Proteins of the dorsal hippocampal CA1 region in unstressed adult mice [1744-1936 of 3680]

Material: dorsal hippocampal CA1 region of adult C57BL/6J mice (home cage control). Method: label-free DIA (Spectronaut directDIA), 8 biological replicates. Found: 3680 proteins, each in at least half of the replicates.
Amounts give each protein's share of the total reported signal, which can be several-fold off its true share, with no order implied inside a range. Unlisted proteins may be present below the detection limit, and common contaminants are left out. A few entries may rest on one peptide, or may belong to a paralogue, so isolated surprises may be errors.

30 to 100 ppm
* Aacs
* Abhd6
* Acan
* Acsl1
* Actr1a
* Adgrl3
* Aimp1
* Ajm1
* Akr1e2
* Alad
* Aldh1a1
* Anxa3
* Apoa1
* Arf6
* Arhgap39
* Arl15
* Asah1
* Asns
* Atat1
* Atcay
* Atpaf1
* Bri3bp
* Brox
* Brsk1
* Cacnb4
* Camsap3
* Capza1
* Cat
* Cbs
* Cd99l2
* Cdc42bpb
* Celf2
* Chp1
* Chrm1
* Clasp1
* Clic4
* Clpp
* Cox6a1
* Cpne1
* Cpt1c
* Crbn
* Csnk2a2
* Dbi
* Dctn3
* Ddah2
* Dhx15
* Dip2a
* Dmxl1
* Dnajb11
* Dnajc11
* Dpp3
* Eif3f
* Eif4a3
* Elavl3
* Emc2
* Epm2aip1
* Erlin2
* Exoc2
* Exoc4
* Fam171a2
* Farsa
* Fbxo41
* Fkbp8
* Frrs1l
* Fubp1
* Fyn
* Gapvd1
* Gcn1
* Gga1
* Ggps1
* Ghitm
* Gng10
* Gpt
* Grm7
* Grpel1
* Hap1
* Hip1r
* Hmgcl
* Homer2
* Hsdl1
* Ide
* Irgq
* Katnal1
* Kcna1
* Kctd16
* Khdrbs3
* Lactb
* Lgals1
* Lman2
* Map1lc3b
* Mark2
* Mdp1
* Micu3
* Mpp3
* Mpst
* Mras
* Mrpl12
* Mtco1
* Myo6
* Nadk2
* Nans
* Nck2
* Nedd4l
* Negr1
* Nf1
* Nit2
* Nlgn2
* Nln
* Nmral1
* Nras
* Nudt9
* Ociad1
* Otud6b
* Pcdhga4
* Pdap1
* Pdpk1
* Pip4k2c
* Pitpnc1
* Plbd2
* Plcg1
* Plch2
* Plcl1
* Plcxd3
* Ppfia2
* Ppp1r12a
* Ppp6c
* Ppp6r2
* Prkaa1
* Prkaca
* Prmt5
* Prpf19
* Prpsap1
* Psma8
* Psmd12
* Psmd7
* Ptgr2
* Rab12
* Rab39b
* Rab3gap1
* Rap1gap2
* Rbm8a
* Rftn2
* Rgs7bp
* Rnmt
* Rpl10
* Rpl21
* Rps27
* Rps29
* Rptor
* S1pr1
* Scamp3
* Scn1a
* Scn1b
* Scrn3
* Sdc4
* Sez6l
* Sf1
* Slc25a46
* Slc6a7
* Slc7a14
* Sorbs1
* Ssr4
* Stub1
* Sypl1
* Tceal3
* Tfam
* Tigar
* Tmem160
* Tmx1
* Tpd52l2
* Tpm2
* Tra2b
* Trappc6b
* Trim46
* Trio
* Tsr2
* Tuba8
* Tusc2
* Txndc12
* U2af2
* Uba5
* Ube2v2
* Ufm1
* Upf1
* Usp7
* Vat1l
* Vps13c
* Vps18
* Vps25
* Vps28
* Vps33a
* Vps50
* Wdr77